== GNG5, Guanine nucleotide-binding protein G(I)/G(S)/G(O) subunit gamma-5 in Homo sapiens [P63218] (entries 1 to 207 of 621) ==

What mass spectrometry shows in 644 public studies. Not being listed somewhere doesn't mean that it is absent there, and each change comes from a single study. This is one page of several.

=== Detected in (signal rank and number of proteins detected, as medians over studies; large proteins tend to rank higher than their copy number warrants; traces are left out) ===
DAOY cells; rank 200 of 7000 (1 study)
stem cell-derived islets; rank 260 of 4700 (1 study)
HEL cells; rank 280 of 5500 (1 study)
amniotic fluid cells; rank 200 of 2700 (1 study)
CD4+ CAR-T cells; rank 290 of 5100 (1 study)
leukemic stem/progenitor cells; rank 370 of 7800 (1 study)
mobilized peripheral blood CD34+ cells; rank 420 of 8300 (1 study)
blood; rank 280 of 3400 (1 study)
pheochromocytoma cells; rank 300 of 3600 (1 study)
frontal lobe; rank 280 of 3000 (1 study)
SEM cells; rank 510 of 8100 (1 study)
rectal cancer; rank 430 of 4000 (1 study)
mature monocyte-derived dendritic cells (Homo sapiens with human herpesvirus 2); rank 490 of 3800 (1 study)
differentiated neural progenitor cells; rank 610 of 5900 (1 study)
telencephalic organoids; rank 680 of 5900 (1 study)
head and neck squamous cell carcinoma tumor; rank 880 of 9200 (1 study)
monocyte-derived mature dendritic cells (Homo sapiens with Human alphaherpesvirus 1); rank 580 of 3900 (1 study)
monocyte-derived mature dendritic cells (Homo sapiens with Human alphaherpesvirus 2); rank 590 of 3900 (1 study)
blood neutrophils; rank 620 of 4000 (5 studies, 210 to 3300)
monocyte-derived mature dendritic cells; rank 630 of 3900 (1 study)
SKM-1 cells; rank 820 of 6000 (1 study)
pancreatic stellate cells; rank 690 of 4200 (1 study)
A549-ACE2 cells (Homo sapiens with Severe acute respiratory syndrome-related coronavirus); rank 810 of 5700 (1 study)
T-ALL cells; rank 950 of 7500 (1 study)
pancreas; rank 800 of 5400 (2 studies, 630 to 980)
SiHa cells (Homo sapiens with Human papillomavirus type 16); rank 690 of 3900 (1 study)
CD8+ CAR-T cells; rank 890 of 6400 (1 study)
skin mast cells; rank 640 of 2900 (1 study)
Ewing sarcoma cells; rank 1000 of 7300 (1 study)
trophectoderm-like cells; rank 1100 of 8600 (1 study)
neutrophils; rank 670 of 3000 (4 studies, 190 to 1900)
mature monocyte-derived dendritic cells; rank 750 of 3800 (1 study)
neural progenitor cells; rank 1100 of 7300 (3 studies, 430 to 2500)
monocyte-derived macrophages; rank 940 of 5700 (7 studies, 190 to 1600)
patient-derived glioblastoma cells; rank 800 of 4100 (1 study)
mature monocyte-derived dendritic cells (Homo sapiens with human herpesvirus 1); rank 780 of 3800 (1 study)
reticulocytes; rank 440 of 1200 (1 study)
ME-1 cells; rank 980 of 5800 (1 study)
bronchoalveolar lavage fluid; rank 890 of 4600 (1 study)
colon goblet cells; rank 1100 of 6800 (1 study)
blood platelets; rank 590 of 1900 (3 studies, 410 to 770)
colon organoids; rank 1200 of 7500 (1 study)
high-grade glioma; rank 910 of 4600 (1 study)
RS4;11 cells; rank 1100 of 5800 (1 study)
C3A cells; rank 810 of 3400 (1 study)
iPSC-derived macrophages; rank 1100 of 6400 (2 studies, 890 to 1400)
NB4 cells; rank 1100 of 6000 (1 study)
CD34+ hematopoietic stem/progenitor cells; rank 1200 of 7000 (1 study)
OCI-AML2 cells; rank 1000 of 5200 (2 studies, 660 to 1400)
glioblastoma; rank 1300 of 7200 (3 studies, 730 to 3900)
keratinocytes; rank 940 of 4000 (3 studies, 840 to 2200)
white matter; rank 750 of 2600 (3 studies, 240 to 1100)
THP-1 cells (Homo sapiens with Semliki Forest virus); rank 1000 of 4900 (1 study)
OCI-AML3 cells; rank 1200 of 6000 (1 study)
platelets; rank 860 of 3300 (4 studies, 450 to 1700)
PL-21 cells; rank 1100 of 5700 (1 study)
SW480 cells; rank 1300 of 7900 (5 studies, 450 to 4400)
Huh7 xenograft tumor (Homo sapiens with Mus musculus); rank 1000 of 4400 (1 study)
bronchial epithelial cells; rank 920 of 3600 (2 studies, 240 to 1600)
adipose tissue mast cells; rank 840 of 3000 (1 study)
red blood cells; rank 420 of 760 (3 studies, 98 to 470)
ML-2 cells; rank 1200 of 5800 (1 study)
jejunal enteroids; rank 1300 of 6700 (1 study)
T cells; rank 960 of 3700 (3 studies, 640 to 3400)
Kasumi-1 cells; rank 1100 of 5200 (2 studies, 540 to 1700)
Mono-Mac-6 cells; rank 1200 of 6000 (1 study)
PLB-985 cells; rank 1200 of 5900 (1 study)
THP-1 cells; rank 1300 of 6100 (7 studies, 1000 to 2400)
THP-1 macrophages; rank 1200 of 5500 (4 studies, 500 to 3100)
MOLM-13 cells; rank 1400 of 7600 (2 studies, 1300 to 1500)
interventricular septum; rank 1200 of 5400 (1 study)
enteroids; rank 1300 of 6300 (1 study)
Jurkat cells; rank 1300 of 6500 (13 studies, middle half 740 to 1900)
transplanted colon organoids; rank 1200 of 4700 (1 study)
HEL92.1.7 cells; rank 1300 of 5800 (1 study)
double-positive cells; rank 1300 of 5800 (1 study)
skin-derived mast cells; rank 1100 of 4100 (1 study)
EOL-1 cells; rank 1300 of 5900 (1 study)
MV4-11 cells; rank 1400 of 6300 (6 studies, 440 to 1900)
lung tumor; rank 1200 of 5300 (2 studies, 710 to 1800)
OCI-AML5 cells; rank 1300 of 5900 (1 study)
MM6 cells; rank 1300 of 5900 (1 study)
SET-2 cells; rank 1300 of 5900 (1 study)
OCI cells; rank 940 of 2900 (1 study)
BEAS-2B cells; rank 880 of 2500 (1 study)
SIG-M5 cells; rank 1300 of 5800 (1 study)
prostate cancer organoids; rank 1500 of 7100 (1 study)
EBC-1 cells; rank 1300 of 5000 (2 studies, 1100 to 1400)
myotubes; rank 1200 of 4800 (1 study)
HMEC-1 cells; rank 1000 of 3300 (1 study)
SD-1 cells; rank 1400 of 5700 (1 study)
iPSC-derived cardiac cells; rank 1500 of 6800 (1 study)
MCF10A cells; rank 1600 of 7800 (2 studies, 870 to 2400)
OVCAR-8 cells; rank 1400 of 6000 (1 study)
low-grade serous ovarian carcinoma cell lines; rank 1400 of 5500 (1 study)
BeWo b30 cells; rank 1200 of 4000 (1 study)
colon submucosa/wall; rank 1000 of 3000 (1 study)
induced pluripotent stem cells; rank 1600 of 7200 (5 studies, 680 to 3600)
induced hepatocytes; rank 1400 of 5900 (1 study)
embryonic stem cells; rank 1800 of 9000 (3 studies, 1100 to 4300)
UT-7 cells; rank 1400 of 5900 (1 study)
vertebra; rank 1400 of 5700 (1 study)
esophageal epithelium; rank 950 of 2500 (1 study)
placental villi; rank 1100 of 3200 (1 study)
U937 cells; rank 1400 of 5400 (6 studies, 340 to 3200)
cultured cancer cells; rank 1700 of 8300 (1 study)
gastric cancer cell lines; rank 1700 of 7500 (1 study)
pancreatic tumor; rank 1700 of 8200 (2 studies, 780 to 2700)
HPNE cells; rank 1400 of 4900 (1 study)
3D intestinal model; rank 640 of 1100 (1 study)
LM3 cells; rank 1400 of 5300 (1 study)
left atrium; rank 1400 of 5300 (1 study)
colon; rank 1300 of 4400 (4 studies, 810 to 2300)
liver sinusoidal endothelial cells; rank 1700 of 6800 (1 study)
imBMEP-A cells; rank 1200 of 3500 (1 study)
MDA-MB-468 cells; rank 1700 of 6700 (3 studies, 750 to 3500)
A549-ACE2 cells; rank 1500 of 5400 (2 studies, 910 to 2100)
HK-2 cells; rank 1400 of 4600 (2 studies)
A549-ACE2 cells (Homo sapiens with Severe acute respiratory syndrome coronavirus 2); rank 1500 of 5400 (2 studies, 880 to 2200)
HAP1 cells; rank 1700 of 7100 (7 studies, 1300 to 4500)
monocytes; rank 1200 of 3400 (2 studies, 1200 to 1300)
hematopoietic stem cells; rank 1200 of 3500 (1 study)
germinal vesicle oocytes; rank 1600 of 6000 (1 study)
K562 cells; rank 1800 of 6900 (10 studies, middle half 1100 to 2800)
Mast97 cells; rank 2000 of 8700 (1 study)
HPAF-II cells; rank 1300 of 3800 (2 studies, 1100 to 1600)
lentoid bodies; rank 2000 of 8700 (1 study)
KCNR cells; rank 2000 of 8700 (1 study)
RMG-1 cells; rank 1100 of 2500 (1 study)
JeKo-1 cells; rank 1600 of 5500 (1 study)
peripheral blood AML blasts; rank 1600 of 5500 (1 study)
RPMI 8226 cells; rank 1500 of 4900 (1 study)
bronchial epithelial cells (Homo sapiens with Severe acute respiratory syndrome-related coronavirus); rank 1600 of 5400 (1 study)
MIA PaCa-2 cells; rank 1600 of 5200 (7 studies, 1200 to 4700)
HCT116 cells; rank 1700 of 6000 (21 studies, middle half 1400 to 2800)
Huh7 cells; rank 1900 of 7400 (9 studies, middle half 1100 to 2900)
Panc-1 cells; rank 1800 of 6600 (4 studies, 940 to 2400)
N/TERT-1 keratinocytes; rank 1900 of 6900 (1 study)
SeAx cells; rank 1300 of 3500 (1 study)
MCF7 cells; rank 1800 of 6200 (18 studies, middle half 960 to 2800)
iPSC-derived neurons; rank 1700 of 5600 (2 studies, 730 to 2700)
cardiac organoids; rank 1900 of 6600 (1 study)
hepatic stellate cells; rank 1900 of 6400 (1 study)
U1 cells (Homo sapiens with Human immunodeficiency virus 1); rank 1900 of 6400 (1 study)
lung; rank 1800 of 5800 (5 studies, 590 to 3200)
SK-BR-3 cells; rank 1600 of 4500 (2 studies, 1100 to 2000)
NCI-H2030 cells; rank 1700 of 5000 (1 study)
SK-HEP-1 cells; rank 1400 of 3600 (1 study)
liver; rank 1700 of 4900 (9 studies, middle half 1600 to 2200)
Ramos cells; rank 2000 of 6700 (2 studies, 1600 to 2300)
microglia; rank 2100 of 7200 (1 study)
melanoma; rank 1900 of 6100 (2 studies, 1800 to 2000)
SK-N-SH cells; rank 1400 of 3300 (1 study)
iPSC-derived myoblasts; rank 1900 of 5700 (1 study)
macrophages; rank 1500 of 3900 (1 study)
KG-1 cells; rank 1900 of 6000 (1 study)
mesenchymal stem cells; rank 2100 of 7200 (2 studies, 1200 to 3000)
SupT1 cells; rank 1200 of 2300 (1 study)
coronary artery endothelial cells; rank 1700 of 4800 (1 study)
cancer cell lines; rank 2100 of 6900 (2 studies, 1800 to 2400)
2-cell embryo; rank 2000 of 6100 (1 study)
intestinal epithelial cell monolayers; rank 1900 of 5500 (1 study)
temporal cortex; rank 1800 of 5300 (1 study)
right atrium; rank 1800 of 5200 (2 studies, 1600 to 2000)
KMS-34 cells; rank 1700 of 4700 (1 study)
embryoid bodies; rank 2200 of 7200 (1 study)
N/TERT keratinocytes; rank 1700 of 4700 (1 study)
blastocyst; rank 1900 of 5800 (1 study)
ascending colon; rank 1200 of 2300 (1 study)
iPSC-derived cardiomyocytes; rank 2000 of 6200 (3 studies, 1000 to 2000)
HK-2 cells (Homo sapiens with Severe acute respiratory syndrome coronavirus 2); rank 1700 of 4300 (1 study)
Capan-2 cells; rank 1500 of 3600 (2 studies, 1400 to 1700)
SCC-25 cells; rank 1500 of 3300 (1 study)
air-liquid interface bronchial epithelial cultures (Homo sapiens with Rhinovirus C); rank 1100 of 1900 (1 study)
HEK293T cells; rank 2100 of 6300 (18 studies, middle half 1500 to 2900)
MAST109 cells; rank 2400 of 8700 (1 study)
VL-17A cells; rank 2100 of 6100 (1 study)
U2OS cells; rank 2000 of 6000 (6 studies, 1000 to 5600)
cerebral organoids; rank 2300 of 7700 (2 studies, 2000 to 2600)
skin fibroblasts; rank 2200 of 6800 (2 studies, 2100 to 2300)
U251 cells; rank 2200 of 6600 (2 studies, 1800 to 2500)
intermediate monocytes; rank 1700 of 4100 (1 study)
colorectal adenoma; rank 2100 of 6300 (2 studies, 1200 to 3000)
HEK293 cells; rank 2200 of 6600 (26 studies, middle half 1300 to 2900)
HEK293 Flp-In cells; rank 2400 of 8400 (1 study)
Flp-In 293 cells; rank 2300 of 7700 (1 study)
bronchial epithelial cells (Homo sapiens with Severe acute respiratory syndrome coronavirus 2); rank 2000 of 5400 (1 study)
CFPAC-1 cells; rank 1200 of 2100 (1 study)
nasal mucosa; rank 1700 of 4000 (1 study)
stem cell-derived cardiomyocyte aggregates; rank 1700 of 4000 (1 study)
lymphoma cell lines; rank 2600 of 9100 (1 study)
HFF-1 cells; rank 2100 of 6000 (2 studies, 1500 to 2700)
meningioma; rank 1300 of 2100 (1 study)
HepaRG cells; rank 1300 of 2400 (1 study)
HT-1080 cells; rank 1900 of 5000 (3 studies, 1600 to 2300)
OPM-2 cells; rank 2500 of 8100 (1 study)
MM.1S cells; rank 2100 of 5600 (6 studies, 930 to 4700)
AML cells; rank 2200 of 6200 (2 studies, 750 to 3500)
Hs 766T cells; rank 1300 of 2100 (1 study)
placental villi (Homo sapiens with Zika virus); rank 1600 of 3200 (1 study)
peripheral blood leukemia cells; rank 2100 of 5600 (3 studies, 1500 to 2300)
2102Ep cells; rank 1600 of 3200 (1 study)
SK-N-BE(2) cells; rank 2300 of 6600 (2 studies, 680 to 3800)
iPSC-derived astrocytes; rank 2300 of 6800 (3 studies, 1400 to 3600)
ovarian tumor; rank 2400 of 7300 (3 studies, 660 to 2700)
22Rv1 cells; rank 2300 of 6700 (3 studies, 1900 to 4500)
HPAC cells; rank 1300 of 2000 (1 study)